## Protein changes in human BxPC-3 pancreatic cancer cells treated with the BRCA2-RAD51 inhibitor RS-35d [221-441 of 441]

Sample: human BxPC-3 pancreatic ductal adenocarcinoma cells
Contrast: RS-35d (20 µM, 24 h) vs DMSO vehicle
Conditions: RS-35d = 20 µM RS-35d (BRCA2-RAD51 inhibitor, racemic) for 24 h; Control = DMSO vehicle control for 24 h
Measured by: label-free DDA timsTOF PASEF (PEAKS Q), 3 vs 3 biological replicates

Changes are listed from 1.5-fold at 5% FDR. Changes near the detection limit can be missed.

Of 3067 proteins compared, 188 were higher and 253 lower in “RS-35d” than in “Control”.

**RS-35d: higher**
AARS1 Alanine--tRNA ligase, cytoplasmic: 2.1×, 3/3 agree, q=0.007
TCERG1 Transcription elongation regulator 1: 2.1×, 3/3 agree, q=0.02
H1-10 Histone H1.10: 2.1×, 3/3 agree, q=0.03
HK2 Hexokinase-2: 2×, 3/3 agree, q=0.03
SEC61B Protein transport protein Sec61 subunit beta: 2×, 3/3 agree, q=0.03
TRIM25 E3 ubiquitin/ISG15 ligase TRIM25: 2×, 3/3 agree, q=0.01
CSRP1 Cysteine and glycine-rich protein 1: 2×, 3/3 agree, q=0.007
ACTC1 Actin, alpha cardiac muscle 1: 2×, 3/3 agree, q=0.003
IFIT5 Interferon-induced protein with tetratricopeptide repeats 5: 2×, 3/3 agree, q=0.02
NAMPT Nicotinamide phosphoribosyltransferase: 2×, 3/3 agree, q=0.002
MAP7D1 MAP7 domain-containing protein 1: 1.9×, 3/3 agree, q=0.03
ZNF622 Cytoplasmic 60S subunit biogenesis factor ZNF622: 1.9×, 3/3 agree, q=0.04
ZC3HAV1 Zinc finger CCCH-type antiviral protein 1: 1.9×, 3/3 agree, q=0.007
RPS19 Small ribosomal subunit protein eS19: 1.9×, 3/3 agree, q=0.003
ESRP1 Epithelial splicing regulatory protein 1: 1.9×, 3/3 agree, q=0.01
HMGA1 High mobility group protein HMG-I/HMG-Y: 1.9×, 3/3 agree, q=0.03
S100A11 Protein S100-A11: 1.9×, 3/3 agree, q=0.02
EPHA2 Ephrin type-A receptor 2: 1.9×, 3/3 agree, q=0.02
PARP14 Protein mono-ADP-ribosyltransferase PARP14: 1.9×, 3/3 agree, q=0.03
HM13 Signal peptide peptidase: 1.9×, 3/3 agree, q=0.02
RPS2 Small ribosomal subunit protein uS5: 1.9×, 3/3 agree, q=0.01
MFN2 Mitofusin-2: 1.9×, 3/3 agree, q=0.02
GARS1 Glycine--tRNA ligase: 1.9×, 3/3 agree, q=0.006
EDF1 Endothelial differentiation-related factor 1: 1.8×, 3/3 agree, q=0.008
DHRS9 Dehydrogenase/reductase SDR family member 9: 1.8×, 3/3 agree, q=0.002
NDRG1 Protein NDRG1: 1.8×, 3/3 agree, q=0.003
RPL8 Large ribosomal subunit protein uL2: 1.8×, 3/3 agree, q=0.03
BLVRB Flavin reductase (NADPH): 1.8×, 3/3 agree, q=0.02
PDLIM5 PDZ and LIM domain protein 5: 1.8×, 3/3 agree, q=0.003
EIF1AX Eukaryotic translation initiation factor 1A, X-chromosomal: 1.8×, 3/3 agree, q=0.007
COPZ1 Coatomer subunit zeta-1: 1.8×, 3/3 agree, q=0.02
RRBP1 Ribosome-binding protein 1: 1.8×, 3/3 agree, q=0.002
SEC23B Protein transport protein Sec23B: 1.8×, 3/3 agree, q=0.008
SERPINB1 Leukocyte elastase inhibitor: 1.8×, 3/3 agree, q=0.01
OGA Protein O-GlcNAcase: 1.8×, 3/3 agree, q=0.02
RTN3 Reticulon-3: 1.8×, 3/3 agree, q=0.02
RPS21 Small ribosomal subunit protein eS21: 1.8×, 3/3 agree, q=0.002
CCT7 T-complex protein 1 subunit eta: 1.8×, 3/3 agree, q=0.004
SRPRB Signal recognition particle receptor subunit beta: 1.7×, 3/3 agree, q=0.03
HMGA2 High mobility group protein HMGI-C: 1.7×, 3/3 agree, q=0.02
PFN1 Profilin-1: 1.7×, 3/3 agree, q=0.01
H2AC6 Histone H2A type 1-C: 1.7×, 3/3 agree, q=0.005
LRRC59 Leucine-rich repeat-containing protein 59: 1.7×, 3/3 agree, q=0.006
PHLDB2 Pleckstrin homology-like domain family B member 2: 1.7×, 3/3 agree, q=0.03
COPE Coatomer subunit epsilon: 1.7×, 3/3 agree, q=0.02
PAFAH1B1 Platelet-activating factor acetylhydrolase IB subunit beta: 1.7×, 3/3 agree, q=0.04
ANXA1 Annexin A1: 1.7×, 3/3 agree, q=0.004
VASP Vasodilator-stimulated phosphoprotein: 1.7×, 3/3 agree, q=0.005
DDTL D-dopachrome decarboxylase-like protein: 1.7×, 3/3 agree, q=0.01
SRP72 Signal recognition particle subunit SRP72: 1.7×, 3/3 agree, q=0.03
RPL3 Large ribosomal subunit protein uL3: 1.7×, 3/3 agree, q=0.005
EIF3G Eukaryotic translation initiation factor 3 subunit G: 1.7×, 3/3 agree, q=0.03
HNRNPA1 Heterogeneous nuclear ribonucleoprotein A1: 1.6×, 3/3 agree, q=0.007
ARCN1 Coatomer subunit delta: 1.6×, 3/3 agree, q=0.006
PSMD8 26S proteasome non-ATPase regulatory subunit 8: 1.6×, 3/3 agree, q=0.03
FAR1 Fatty acyl-CoA reductase 1: 1.6×, 3/3 agree, q=0.03
ARF6 ADP-ribosylation factor 6: 1.6×, 3/3 agree, q=0.006
EIF2S2 Eukaryotic translation initiation factor 2 subunit 2: 1.6×, 3/3 agree, q=0.02
EIF5B Eukaryotic translation initiation factor 5B: 1.6×, 3/3 agree, q=0.01
SRPRA Signal recognition particle receptor subunit alpha: 1.6×, 3/3 agree, q=0.01
IFI16 Gamma-interferon-inducible protein 16: 1.6×, 3/3 agree, q=0.009
EPRS1 Bifunctional glutamate/proline--tRNA ligase: 1.6×, 3/3 agree, q=0.003
XPOT Exportin-T: 1.6×, 3/3 agree, q=0.02
PMM2 Phosphomannomutase 2: 1.6×, 3/3 agree, q=0.03
YARS1 Tyrosine--tRNA ligase, cytoplasmic: 1.6×, 3/3 agree, q=0.009
MSN Moesin: 1.6×, 3/3 agree, q=0.007
CYCS Cytochrome c: 1.6×, 3/3 agree, q=0.009
COPG1 Coatomer subunit gamma-1: 1.6×, 3/3 agree, q=0.004
RPS4X Small ribosomal subunit protein eS4, X isoform: 1.6×, 3/3 agree, q=0.007
CACYBP Calcyclin-binding protein: 1.5×, 3/3 agree, q=0.005
SRSF7 Serine/arginine-rich splicing factor 7: 1.5×, 3/3 agree, q=0.02
PDIA3 Protein disulfide-isomerase A3: 1.5×, 3/3 agree, q=0.004
NCL Nucleolin: 1.5×, 3/3 agree, q=0.02
RUVBL2 RuvB-like 2: 1.5×, 3/3 agree, q=0.02
TRA2B Transformer-2 protein homolog beta: 1.5×, 3/3 agree, q=0.05
UGDH UDP-glucose 6-dehydrogenase: 1.5×, 3/3 agree, q=0.006
EIF4H Eukaryotic translation initiation factor 4H: 1.5×, 3/3 agree, q=0.02
EIF4A3 Eukaryotic initiation factor 4A-III: 1.5×, 3/3 agree, q=0.01
RAB14 Ras-related protein Rab-14: 1.5×, 3/3 agree, q=0.01
PYGB Glycogen phosphorylase, brain form: 1.5×, 3/3 agree, q=0.007
ABCE1 ATP-binding cassette sub-family E member 1: 1.5×, 3/3 agree, q=0.007
EEF1A1 Elongation factor 1-alpha 1: 1.5×, 3/3 agree, q=0.005
PSAT1 Phosphoserine aminotransferase: 1.5×, 3/3 agree, q=0.009
RPL9 Large ribosomal subunit protein uL6: 1.5×, 3/3 agree, q=0.007
EIF4A1 Eukaryotic initiation factor 4A-I: 1.5×, 3/3 agree, q=0.004
EPPK1 Epiplakin: 1.5×, 3/3 agree, q=0.006
FLNA Filamin-A: 1.5×, 3/3 agree, q=0.02
RPS9 Small ribosomal subunit protein uS4: 1.5×, 3/3 agree, q=0.03

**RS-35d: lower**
WDHD1 WD repeat and HMG-box DNA-binding protein 1: 3×, 3/3 agree, q=0.04
EIF2B4 Translation initiation factor eIF2B subunit delta: 3×, 3/3 agree, q=0.02
MRPL45 Large ribosomal subunit protein mL45: 3×, 3/3 agree, q=0.007
BID BH3-interacting domain death agonist: 3×, 3/3 agree, q=0.01
DHX57 Putative ATP-dependent RNA helicase DHX57: 3×, 2/2 agree, q=0.03
MRPS7 Small ribosomal subunit protein uS7m: 2.9×, 3/3 agree, q=0.006
NAP1L4 Nucleosome assembly protein 1-like 4: 2.9×, 3/3 agree, q=0.03
POLR1B DNA-directed RNA polymerase I subunit RPA2: 2.9×, 3/3 agree, q=0.03
NUDT19 Acyl-coenzyme A diphosphatase NUDT19: 2.8×, 3/3 agree, q=0.02
PGAM5 Serine/threonine-protein phosphatase PGAM5, mitochondrial: 2.8×, 3/3 agree, q=0.04
ATG9A Autophagy-related protein 9A: 2.8×, 3/3 agree, q=0.02
NDUFAF1 Complex I intermediate-associated protein 30, mitochondrial: 2.7×, 3/3 agree, q=0.007
FASTKD2 FAST kinase domain-containing protein 2, mitochondrial: 2.7×, 3/3 agree, q=0.03
NUP188 Nucleoporin NUP188: 2.7×, 3/3 agree, q=0.01
NDUFB10 NADH dehydrogenase [ubiquinone] 1 beta subcomplex subunit 10: 2.7×, 3/3 agree, q=0.006
ZBTB7A Zinc finger and BTB domain-containing protein 7A: 2.7×, 3/3 agree, q=0.03
HIBCH 3-hydroxyisobutyryl-CoA hydrolase, mitochondrial: 2.7×, 3/3 agree, q=0.01
MRPS5 Small ribosomal subunit protein uS5m: 2.7×, 3/3 agree, q=0.02
NUP62 Nuclear pore glycoprotein p62: 2.6×, 3/3 agree, q=0.02
TMEM59 Transmembrane protein 59: 2.6×, 3/3 agree, q=0.02
SYAP1 Synapse-associated protein 1: 2.6×, 3/3 agree, q=0.02
RPP38 Ribonuclease P protein subunit p38: 2.6×, 3/3 agree, q=0.04
RUFY1 RUN and FYVE domain-containing protein 1: 2.6×, 3/3 agree, q=0.03
MRPL13 Large ribosomal subunit protein uL13m: 2.6×, 3/3 agree, q=0.02
ORC3 Origin recognition complex subunit 3: 2.6×, 2/2 agree, q=0.04
NDUFA13 NADH dehydrogenase [ubiquinone] 1 alpha subcomplex subunit 13: 2.5×, 3/3 agree, q=0.03
DAPK3 Death-associated protein kinase 3: 2.5×, 3/3 agree, q=0.02
GLG1 Golgi apparatus protein 1: 2.5×, 3/3 agree, q=0.006
NCAPG2 Condensin-2 complex subunit G2: 2.5×, 3/3 agree, q=0.05
DDX23 Probable ATP-dependent RNA helicase DDX23: 2.5×, 3/3 agree, q=0.01
ATP6V1F V-type proton ATPase subunit F: 2.5×, 3/3 agree, q=0.03
TOM1L2 TOM1-like protein 2: 2.5×, 3/3 agree, q=0.03
CYB5R1 NADH-cytochrome b5 reductase 1: 2.4×, 3/3 agree, q=0.04
SKP1 S-phase kinase-associated protein 1: 2.4×, 3/3 agree, q=0.004
KIF23 Kinesin-like protein KIF23: 2.4×, 3/3 agree, q=0.02
CPSF2 Cleavage and polyadenylation specificity factor subunit 2: 2.4×, 3/3 agree, q=0.03
NDUFB5 NADH dehydrogenase [ubiquinone] 1 beta subcomplex subunit 5, mitochondrial: 2.4×, 3/3 agree, q=0.01
LRP1 Prolow-density lipoprotein receptor-related protein 1: 2.4×, 3/3 agree, q=0.03
ACADS Short-chain specific acyl-CoA dehydrogenase, mitochondrial: 2.4×, 3/3 agree, q=0.01
BAIAP2 BAR/IMD domain-containing adapter protein 2: 2.4×, 3/3 agree, q=0.007
MAN1B1 Endoplasmic reticulum mannosyl-oligosaccharide 1,2-alpha-mannosidase: 2.4×, 3/3 agree, q=0.02
SMU1 WD40 repeat-containing protein SMU1: 2.4×, 3/3 agree, q=0.01
MAZ Myc-associated zinc finger protein: 2.4×, 2/2 agree, q=0.04
KCNAB2 Voltage-gated potassium channel subunit beta-2: 2.3×, 3/3 agree, q=0.04
SLC12A2 Solute carrier family 12 member 2: 2.3×, 3/3 agree, q=0.02
MRPL47 Large ribosomal subunit protein uL29m: 2.3×, 3/3 agree, q=0.03
AP1B1 AP-1 complex subunit beta-1: 2.3×, 3/3 agree, q=0.01
EYA3 Protein phosphatase EYA3: 2.3×, 3/3 agree, q=0.04
EMC1 ER membrane protein complex subunit 1: 2.3×, 3/3 agree, q=0.006
POP7 Ribonuclease P protein subunit p20: 2.3×, 2/2 agree, q=0.05
HAT1 Histone acetyltransferase type B catalytic subunit: 2.3×, 2/2 agree, q=0.03
DNMT1 DNA (cytosine-5)-methyltransferase 1: 2.3×, 3/3 agree, q=0.02
NFS1 Cysteine desulfurase: 2.3×, 3/3 agree, q=0.04
MRPL15 Large ribosomal subunit protein uL15m: 2.3×, 3/3 agree, q=0.03
MCCC2 Methylcrotonoyl-CoA carboxylase beta chain, mitochondrial: 2.3×, 3/3 agree, q=0.02
COX5A Cytochrome c oxidase subunit 5A, mitochondrial: 2.2×, 3/3 agree, q=0.02
LIPA Lysosomal acid lipase/cholesteryl ester hydrolase: 2.2×, 3/3 agree, q=0.05
NDUFAB1 Acyl carrier protein, mitochondrial: 2.2×, 3/3 agree, q=0.002
ATP5MG ATP synthase F(0) complex subunit g, mitochondrial: 2.2×, 3/3 agree, q=0.005
CPSF1 Cleavage and polyadenylation specificity factor subunit 1: 2.2×, 3/3 agree, q=0.03
AKAP13 A-kinase anchor protein 13: 2.2×, 3/3 agree, q=0.02
VPS13C Intermembrane lipid transfer protein VPS13C: 2.2×, 3/3 agree, q=0.04
POLR2J DNA-directed RNA polymerase II subunit RPB11-a: 2.2×, 3/3 agree, q=0.03
HADHB Trifunctional enzyme subunit beta, mitochondrial: 2.2×, 3/3 agree, q=0.04
MKI67 Proliferation marker protein Ki-67: 2.1×, 3/3 agree, q=0.002
MPG DNA-3-methyladenine glycosylase: 2.1×, 3/3 agree, q=0.03
STX4 Syntaxin-4: 2.1×, 3/3 agree, q=0.03
POF1B Protein POF1B: 2.1×, 3/3 agree, q=0.04
HEXIM1 Protein HEXIM1: 2.1×, 3/3 agree, q=0.04
TPP1 Tripeptidyl-peptidase 1: 2.1×, 3/3 agree, q=0.05
MRPS35 Small ribosomal subunit protein mS35: 2.1×, 3/3 agree, q=0.01
TRMT112 Multifunctional methyltransferase subunit TRM112-like protein: 2×, 3/3 agree, q=0.01
SMARCA1 SWI/SNF-related matrix-associated actin-dependent regulator of chromatin subfamily A member 1: 2×, 2/2 agree, q=0.008
MRPS27 Small ribosomal subunit protein mS27: 2×, 3/3 agree, q=0.05
PHIP PH-interacting protein: 2×, 3/3 agree, q=0.02
MSMO1 Methylsterol monooxygenase 1: 2×, 3/3 agree, q=0.04
INTS13 Integrator complex subunit 13: 2×, 3/3 agree, q=0.02
GLB1 Beta-galactosidase: 2×, 3/3 agree, q=0.05
MRPL37 Large ribosomal subunit protein mL37: 2×, 3/3 agree, q=0.03
TRIP11 Thyroid receptor-interacting protein 11: 2×, 3/3 agree, q=0.04
NUCKS1 Nuclear ubiquitous casein and cyclin-dependent kinase substrate 1: 2×, 3/3 agree, q=0.02
PDHX Pyruvate dehydrogenase protein X component, mitochondrial: 2×, 3/3 agree, q=0.04
MRPL9 Large ribosomal subunit protein bL9m: 2×, 3/3 agree, q=0.02
PPFIBP1 Liprin-beta-1: 2×, 3/3 agree, q=0.005
ADAM10 Disintegrin and metalloproteinase domain-containing protein 10: 2×, 3/3 agree, q=0.007
EEFSEC Selenocysteine-specific elongation factor: 2×, 3/3 agree, q=0.04
DAP3 Small ribosomal subunit protein mS29: 2×, 3/3 agree, q=0.04
TXN2 Thioredoxin, mitochondrial: 1.9×, 3/3 agree, q=0.02
DCAF7 DDB1- and CUL4-associated factor 7: 1.9×, 3/3 agree, q=0.05
PITRM1 Presequence protease, mitochondrial: 1.9×, 3/3 agree, q=0.008
ADD1 Alpha-adducin: 1.9×, 3/3 agree, q=0.02
ECH1 Delta(3,5)-Delta(2,4)-dienoyl-CoA isomerase, mitochondrial: 1.9×, 3/3 agree, q=0.03
AGL Glycogen debranching enzyme: 1.9×, 3/3 agree, q=0.03
RAD23A UV excision repair protein RAD23 homolog A: 1.9×, 3/3 agree, q=0.05
ATL2 Atlastin-2: 1.9×, 3/3 agree, q=0.01
UQCRH Cytochrome b-c1 complex subunit 6, mitochondrial: 1.9×, 3/3 agree, q=0.01
TRIO Triple functional domain protein: 1.9×, 3/3 agree, q=0.02
TBRG4 FAST kinase domain-containing protein 4: 1.9×, 3/3 agree, q=0.03
RTF2 Replication termination factor 2: 1.9×, 3/3 agree, q=0.03
ACOT9 Acyl-coenzyme A thioesterase 9, mitochondrial: 1.9×, 3/3 agree, q=0.04
CPOX Oxygen-dependent coproporphyrinogen-III oxidase, mitochondrial: 1.8×, 3/3 agree, q=0.005
ACO1 Cytoplasmic aconitate hydratase: 1.8×, 3/3 agree, q=0.05
NDUFA5 NADH dehydrogenase [ubiquinone] 1 alpha subcomplex subunit 5: 1.8×, 3/3 agree, q=0.02
MRPL21 Large ribosomal subunit protein bL21m: 1.8×, 3/3 agree, q=0.03
HGS Hepatocyte growth factor-regulated tyrosine kinase substrate: 1.8×, 3/3 agree, q=0.03
IGF2R Cation-independent mannose-6-phosphate receptor: 1.8×, 3/3 agree, q=0.007
TFAM Transcription factor A, mitochondrial: 1.8×, 3/3 agree, q=0.03
MRPL44 Large ribosomal subunit protein mL44: 1.7×, 3/3 agree, q=0.02
DBI Acyl-CoA-binding protein: 1.7×, 3/3 agree, q=0.02
EXOSC10 Exosome complex component 10: 1.7×, 3/3 agree, q=0.03
ANK1 Ankyrin-1: 1.7×, 3/3 agree, q=0.05
TJP2 Tight junction protein 2: 1.7×, 3/3 agree, q=0.03
DNPEP Aspartyl aminopeptidase: 1.7×, 3/3 agree, q=0.02
DECR1 2,4-dienoyl-CoA reductase [(3E)-enoyl-CoA-producing], mitochondrial: 1.7×, 3/3 agree, q=0.04
SPTLC1 Serine palmitoyltransferase 1: 1.7×, 3/3 agree, q=0.01
SYNE2 Nesprin-2: 1.7×, 3/3 agree, q=0.05
PMPCB Mitochondrial-processing peptidase subunit beta: 1.7×, 3/3 agree, q=0.03
KEAP1 Kelch-like ECH-associated protein 1: 1.7×, 3/3 agree, q=0.02
PPT1 Palmitoyl-protein thioesterase 1: 1.7×, 3/3 agree, q=0.02
SMARCE1 SWI/SNF-related matrix-associated actin-dependent regulator of chromatin subfamily E member 1: 1.7×, 3/3 agree, q=0.03
GADD45GIP1 Large ribosomal subunit protein mL64: 1.7×, 3/3 agree, q=0.04
TRIM33 E3 ubiquitin-protein ligase TRIM33: 1.7×, 3/3 agree, q=0.05
SNAP23 Synaptosomal-associated protein 23: 1.6×, 3/3 agree, q=0.03
SDHB Succinate dehydrogenase [ubiquinone] iron-sulfur subunit, mitochondrial: 1.6×, 3/3 agree, q=0.04
ZC3HC1 Zinc finger C3HC-type protein 1: 1.6×, 3/3 agree, q=0.03
TEX10 Testis-expressed protein 10: 1.6×, 3/3 agree, q=0.03
GIPC1 PDZ domain-containing protein GIPC1: 1.5×, 3/3 agree, q=0.02
PHB2 Prohibitin-2: 1.5×, 3/3 agree, q=0.04
IDH3G Isocitrate dehydrogenase [NAD] subunit gamma, mitochondrial: 1.5×, 3/3 agree, q=0.02
S100A14 Protein S100-A14: 1.5×, 3/3 agree, q=0.03
NDUFA8 NADH dehydrogenase [ubiquinone] 1 alpha subcomplex subunit 8: 1.5×, 3/3 agree, q=0.03
ITPR3 Inositol 1,4,5-trisphosphate-gated calcium channel ITPR3: 1.5×, 3/3 agree, q=0.02
NEDD8 Ubiquitin-like protein NEDD8: 1.5×, 3/3 agree, q=0.03